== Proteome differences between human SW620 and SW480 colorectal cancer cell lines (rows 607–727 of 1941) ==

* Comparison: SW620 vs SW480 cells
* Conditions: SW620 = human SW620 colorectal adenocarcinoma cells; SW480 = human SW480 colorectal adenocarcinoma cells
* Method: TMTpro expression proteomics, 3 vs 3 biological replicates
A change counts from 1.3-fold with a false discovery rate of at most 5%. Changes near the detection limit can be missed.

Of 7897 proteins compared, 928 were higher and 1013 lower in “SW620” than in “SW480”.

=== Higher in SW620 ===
TXLNB: 1.6×; PRKAR1A: 1.6×; ZBED1: 1.6×; H1-5: 1.6×; SLC25A22: 1.6×; KIFC3: 1.6×; DERPC: 1.6×; RND3: 1.6×; GPSM1: 1.6×; UFL1: 1.6×; MON1B: 1.6×.
SLC7A6OS: 1.6×; NUTF2: 1.6×; ALYREF: 1.6×; THOP1: 1.6×; FCHO1: 1.6×; IRS2: 1.6×; EPB41L4B: 1.6×; CBFB: 1.6×; DECR1: 1.6×; OXCT1: 1.6×; TAF15: 1.6×.
PFAS: 1.6×; ANKS3: 1.6×; FMNL2: 1.6×; FMNL3: 1.6×; ARHGAP4: 1.6×; PTPMT1: 1.6×; MRPL54: 1.6×; PPWD1: 1.6×; NDUFA10: 1.6×; SOX13: 1.6×; CYTH1: 1.6×.
TERF2: 1.6×; NDUFB4: 1.6×; MECR: 1.6×; GGT1: 1.6×; GCLC: 1.6×; AP3B1: 1.6×; OXNAD1: 1.6×; TM7SF3: 1.6×; SMARCC2: 1.6×; TRMT11: 1.6×; ITPRIP: 1.6×.
CHD1L: 1.6×; GPRC5A: 1.6×; NUB1: 1.6×; CDK5RAP3: 1.6×; OSBP2: 1.6×; AJUBA: 1.6×; EIF2D: 1.6×; PSAT1: 1.6×; GLG1: 1.6×; CRYZ: 1.6×; MSH3: 1.6×.
NDUFS5: 1.6×; FUT4: 1.6×; B3GAT3: 1.6×; SPG7: 1.6×; MSI2: 1.6×.

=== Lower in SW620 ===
SFN: 1.7×; ROMO1: 1.7×; TSPAN9: 1.7×; SKP2: 1.7×; ICAM1: 1.7×; DMD: 1.7×; PYCARD: 1.7×; MYO1D: 1.6×; AGRN: 1.6×; HRAS: 1.6×; BAIAP2L1: 1.6×; KLHL7: 1.6×; DOK7: 1.6×; NACC2: 1.6×; ANKRD50: 1.6×; ACLY: 1.6×; EPPK1: 1.6×; SIVA1: 1.6×; POLE4: 1.6×; AK4: 1.6×; ATL3: 1.6×.
BUB1: 1.6×; IDH2: 1.6×; EGFR: 1.6×; BZW2: 1.6×; TMEM51: 1.6×; HMMR: 1.6×; DTL: 1.6×; JMJD4: 1.6×; ETV3: 1.6×; SLC1A5: 1.6×; CLSTN2: 1.6×; TM7SF2: 1.6×; CR2: 1.6×; BCAP31: 1.6×; MT2A: 1.6×; POMP: 1.6×; AKT1S1: 1.6×; TGFB1I1: 1.6×; PPP3CA: 1.6×; TROAP: 1.6×; SPC25: 1.6×.
PDAP1: 1.6×; TRIP6: 1.6×; PLK1: 1.6×; PEPD: 1.6×; PRMT1: 1.6×; ISYNA1: 1.6×; SC5D: 1.6×; UQCRFS1P1: 1.6×; NAPA: 1.6×; SCML2: 1.6×; MCAM: 1.6×; TMEM45B: 1.6×; PLOD3: 1.6×; GSK3A: 1.6×; RGS10: 1.6×; P3H4: 1.6×; RAD51: 1.6×; NDC80: 1.6×; TPT1: 1.6×.